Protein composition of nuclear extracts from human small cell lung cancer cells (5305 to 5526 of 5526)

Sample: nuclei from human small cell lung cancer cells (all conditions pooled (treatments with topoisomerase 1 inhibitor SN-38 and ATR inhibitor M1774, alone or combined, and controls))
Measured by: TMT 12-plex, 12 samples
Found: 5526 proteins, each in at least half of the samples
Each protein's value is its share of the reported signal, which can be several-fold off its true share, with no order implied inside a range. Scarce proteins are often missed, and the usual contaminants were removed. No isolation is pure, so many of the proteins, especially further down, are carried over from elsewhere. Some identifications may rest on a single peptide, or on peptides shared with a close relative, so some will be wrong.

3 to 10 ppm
Multidrug resistance-associated protein 1 (ABCC1)
Putative uncharacterized protein encoded by LINC00271 (AHI1-DT)
Anaphase-promoting complex subunit 4 (ANAPC4)
CD276 antigen (CD276)
Cullin-7 (CUL7)
Protein EFR3 homolog B (EFR3B)
DNA excision repair protein ERCC-6-like (ERCC6L)
Protein FAM98C (FAM98C)
MRN complex-interacting protein (MRNIP)
Serine/threonine-protein phosphatase 6 regulatory subunit 2 (PPP6R2)
Reticulophagy regulator 3 (RETREG3)
Syntaxin-6 (STX6)

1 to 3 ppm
4-aminobutyrate aminotransferase, mitochondrial (ABAT)
Lysosomal cobalamin transporter ABCD4 (ABCD4)
Malonate--CoA ligase ACSF3, mitochondrial (ACSF3)
Long-chain-fatty-acid--CoA ligase 1 (ACSL1)
Beta-actin-like protein 2 (ACTBL2)
A disintegrin and metalloproteinase with thrombospondin motifs 13 (ADAMTS13)
Adenylate cyclase type 6 (ADCY6)
APC membrane recruitment protein 3 (AMER3)
Ankyrin repeat domain-containing protein 12 (ANKRD12)
Anoctamin-2 (ANO2)
Annexin A4 (ANXA4)
Rho GTPase-activating protein 11A (ARHGAP11A)
Rho GTPase-activating protein 39 (ARHGAP39)
Achaete-scute homolog 1 (ASCL1)
Copper transport protein ATOX1 (ATOX1)
Probable phospholipid-transporting ATPase IIB (ATP9B)
Cell death regulator Aven (AVEN)
BRISC and BRCA1-A complex member 2 (BABAM2)
Biogenesis of lysosome-related organelles complex 1 subunit 5 (BLOC1S5)
Uncharacterized protein C9orf40 (C9orf40)
Histone-arginine methyltransferase CARM1 (CARM1)
Caspase-10 (CASP10)
Putative coiled-coil domain-containing protein 144C (CCDC144CP)
Protein Daple (CCDC88C)
Cell division cycle-associated protein 3 (CDCA3)
Cyclin-dependent kinase 10 (CDK10)
Cyclin-dependent kinase 18 (CDK18)
Mitochondrial tRNA methylthiotransferase CDK5RAP1 (CDK5RAP1)
Centrosomal protein of 170 kDa protein B (CEP170B)
Serine/threonine-protein kinase Chk1 (CHEK1)
Cyclin-dependent kinases regulatory subunit 2 (CKS2)
Claudin-1 (CLDN1)
CCR4-NOT transcription complex subunit 2 (CNOT2)
Contactin-associated protein-like 2 (CNTNAP2)
Carboxypeptidase E (CPE)
Cystatin-B (CSTB)
Transmembrane ascorbate-dependent reductase CYB561 (CYB561)
Diacylglycerol lipase-beta (DAGLB)
ATP-dependent RNA helicase DDX55 (DDX55)
DENN domain-containing protein 1A (DENND1A)
C-myc promoter-binding protein (DENND4A)
DEP domain-containing mTOR-interacting protein (DEPTOR)
Delta-like protein 3 (DLL3)
Protein kintoun (DNAAF2)
Dedicator of cytokinesis protein 4 (DOCK4)
Diphthine--ammonia ligase (DPH6)
Cytoplasmic dynein 2 heavy chain 1 (DYNC2H1)
Eukaryotic translation initiation factor 2-alpha kinase 3 (EIF2AK3)
Protein EOLA1 (EOLA1)
Protein phosphatase EYA1 (EYA1)
Histone-lysine N-methyltransferase EZH1 (EZH1)
40-kDa huntingtin-associated protein (F8A1)
Fanconi anemia core complex-associated protein 100 (FAAP100)
FAS-associated death domain protein (FADD)
Fatty acid desaturase 3 (FADS3)
Glycosaminoglycan xylosylkinase (FAM20B)
F-box/LRR-repeat protein 6 (FBXL6)
FGFR1 oncogene partner 2 (FGFR1OP2)
Focadhesin (FOCAD)
Forkhead box protein J2 (FOXJ2)
FUN14 domain-containing protein 2 (FUNDC2)
Galactoside alpha-(1,2)-fucosyltransferase 1 (FUT1)
N-acetylgalactosamine kinase (GALK2)
Polypeptide N-acetylgalactosaminyltransferase 16 (GALNT16)
Non-lysosomal glucosylceramidase (GBA2)
Gem-associated protein 5 (GEMIN5)
FAD-linked sulfhydryl oxidase ALR (GFER)
Gametogenetin (GGN)
Mannose-1-phosphate guanylyltransferase regulatory subunit alpha (GMPPA)
RAB6-interacting golgin (GORAB)
G-protein coupled receptor-associated sorting protein 2 (GPRASP2)
Glutathione S-transferase P (GSTP1)
General transcription factor IIH subunit 1 (GTF2H1)
Histone H2B type 1-A (H2BC1)
Intracellular hyaluronan-binding protein 4 (HABP4)
Guanosine-3',5'-bis(diphosphate) 3'-pyrophosphohydrolase MESH1 (HDDC3)
HEAT repeat-containing protein 3 (HEATR3)
Heat shock factor protein 1 (HSF1)
Insulin-degrading enzyme (IDE)
Intraflagellar transport protein 88 homolog (IFT88)
Protein jagunal homolog 1 (JAGN1)
Junctional sarcoplasmic reticulum protein 1 (JSRP1)
Transcription factor JunD (JUND)
Protein KASH5 (KASH5)
Katanin p60 ATPase-containing subunit A1 (KATNA1)
BTB/POZ domain-containing protein KCTD16 (KCTD16)
Keratinocyte-associated protein 3 (KRTCAP3)
Lethal(3)malignant brain tumor-like protein 2 (L3MBTL2)
Lebercilin (LCA5)
Lysophosphatidic acid receptor 2 (LPAR2)
Protein LRATD2 (LRATD2)
Volume-regulated anion channel subunit LRRC8A (LRRC8A)
LYR motif-containing protein 2 (LYRM2)
Dual specificity mitogen-activated protein kinase kinase 3 (MAP2K3)
Mitogen-activated protein kinase kinase kinase kinase 2 (MAP4K2)
Protein max (MAX)
Mediator of RNA polymerase II transcription subunit 12-like protein (MED12L)
Ribosome assembly protein METTL17, mitochondrial (METTL17)
[F-actin]-monooxygenase MICAL2 (MICAL2)
MPN domain-containing protein (MPND)
Myb/SANT-like DNA-binding domain-containing protein 2 (MSANTD2)
Bifunctional methylenetetrahydrofolate dehydrogenase/cyclohydrolase 2, mitochondrial (MTHFD2L)
Phosphatidylinositol-3-phosphate phosphatase MTMR7 (MTMR7)
Mitotic-spindle organizing protein 2A (MZT2A)
Neurobeachin-like protein 2 (NBEAL2)
SH2/SH3 adapter protein NCK1 (NCK1)
Nuclear factor NF-kappa-B p100 subunit (NFKB2)
Non-homologous end-joining factor 1 (NHEJ1)
Magnesium transporter NIPA4 (NIPAL4)
Nucleoside diphosphate kinase 3 (NME3)
Glycylpeptide N-tetradecanoyltransferase 1 (NMT1)
NAD(P)H pyrophosphatase NUDT13, mitochondrial (NUDT13)
Protein NYNRIN (NYNRIN)
tRNA N6-adenosine threonylcarbamoyltransferase (OSGEP)
3-oxoacyl-[acyl-carrier-protein] synthase, mitochondrial (OXSM)
Paralemmin-3 (PALM3)
Protein mono-ADP-ribosyltransferase PARP8 (PARP8)
Beta-parvin (PARVB)
PDZ and LIM domain protein 7 (PDLIM7)
[Pyruvate dehydrogenase [acetyl-transferring]]-phosphatase 1, mitochondrial (PDP1)
Phosphorylase b kinase regulatory subunit alpha, liver isoform (PHKA2)
Phosphorylase b kinase regulatory subunit beta (PHKB)
Progesterone-induced-blocking factor 1 (PIBF1)
Phosphatidylinositol transfer protein alpha isoform (PITPNA)
Zinc finger protein PLAGL2 (PLAGL2)
Putative phospholipase B-like 2 (PLBD2)
Protein PML (PML)
DNA-directed RNA polymerases I, II, and III subunit RPABC4 (POLR2K)
DNA-directed RNA polymerase III subunit RPC5 (POLR3E)
Serum paraoxonase/arylesterase 2 (PON2)
Protoporphyrinogen oxidase (PPOX)
Protein phosphatase 1 regulatory subunit 14C (PPP1R14C)
Protein phosphatase 3 catalytic subunit alpha (PPP3CA)
Pre-mRNA-processing factor 40 homolog B (PRPF40B)
26S proteasome non-ATPase regulatory subunit 10 (PSMD10)
PWWP domain-containing protein 2A (PWWP2A)
Ras-related protein Rab-26 (RAB26)
RAF proto-oncogene serine/threonine-protein kinase (RAF1)
Ras-specific guanine nucleotide-releasing factor RalGPS2 (RALGPS2)
Ras association domain-containing protein 7 (RASSF7)
RAB11-binding protein RELCH (RELCH)
DNA-binding protein REPIN1 (REPIN1)
RNA exonuclease 5 (REXO5)
E3 ubiquitin-protein transferase RMND5A (RMND5A)
E3 ubiquitin-protein ligase RNF170 (RNF170)
Ribose-5-phosphate isomerase (RPIA)
Ras-related GTP-binding protein A (RRAGA)
Scavenger receptor class A member 5 (SCARA5)
Syndecan-1 (SDC1)
Stromal cell-derived factor 2 (SDF2)
Protein transport protein Sec24B (SEC24B)
Histone-lysine N-methyltransferase SETMAR (SETMAR)
Seizure 6-like protein (SEZ6L)
Signal-induced proliferation-associated protein 1 (SIPA1)
Sodium-dependent phosphate transporter 1 (SLC20A1)
Electrogenic aspartate/glutamate antiporter SLC25A12, mitochondrial (SLC25A12)
Mitochondrial adenyl nucleotide antiporter SLC25A25 (SLC25A25)
Zinc transporter ZIP4 (SLC39A4)
Sodium/calcium exchanger 1 (SLC8A1)
Schlafen family member 11 (SLFN11)
Sphingomyelin phosphodiesterase 3 (SMPD3)
N-lysine methyltransferase SMYD2 (SMYD2)
Spindlin-2B (SPIN2B)
Suppressor of tumorigenicity 7 protein (ST7)
Stanniocalcin-2 (STC2)
Stathmin-4 (STMN4)
Sulfite oxidase, mitochondrial (SUOX)
Small vasohibin-binding protein (SVBP)
E3 ubiquitin-protein ligase synoviolin (SYVN1)
Thrombospondin type-1 domain-containing protein 4 (THSD4)
TIMELESS-interacting protein (TIPIN)
Transducin-like enhancer protein 1 (TLE1)
Transmembrane protein 101 (TMEM101)
Transmembrane protein 108 (TMEM108)
Transmembrane protein 14C (TMEM14C)
TOM1-like protein 2 (TOM1L2)
E3 ubiquitin-protein ligase TRIM32 (TRIM32)
E3 ubiquitin-protein ligase TRIM65 (TRIM65)
Thyroid receptor-interacting protein 11 (TRIP11)
Ubiquitin-ribosomal protein eL40 fusion protein (UBA52)
Protein unc-13 homolog A (UNC13A)
Vesicle-associated membrane protein 3 (VAMP3)
Transcription cofactor vestigial-like protein 4 (VGLL4)
WD repeat-containing protein 44 (WDR44)
GATOR2 complex protein WDR59 (WDR59)
E3 ubiquitin-protein ligase XIAP (XIAP)
YTH domain-containing family protein 1 (YTHDF1)
Zinc finger and BTB domain-containing protein 1 (ZBTB1)
Zinc finger and BTB domain-containing protein 38 (ZBTB38)
Zinc finger protein 174 (ZNF174)
Zinc finger protein 462 (ZNF462)
Zinc finger protein 592 (ZNF592)
Zinc finger protein 654 (ZNF654)
Zinc finger protein 689 (ZNF689)

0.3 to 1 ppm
ATR-interacting protein (ATRIP)
Complement C3 (C3)
Chromosome transmission fidelity protein 8 homolog (CHTF8)
Dolichol kinase (DOLK)
Galactocerebrosidase (GALC)
Protein Hikeshi (HIKESHI)
Protein-S-isoprenylcysteine O-methyltransferase (ICMT)
Lon protease homolog 2, peroxisomal (LONP2)
Mis18-binding protein 1 (MIS18BP1)
Peptide chain release factor 1-like, mitochondrial (MTRF1L)
DNA polymerase subunit gamma-1 (POLG)
Selenoprotein N (SELENON)
Nonsense-mediated mRNA decay factor SMG5 (SMG5)
Sorting nexin-15 (SNX15)
Short transmembrane mitochondrial protein 1 (STMP1)
Y-box-binding protein 3 (YBX3)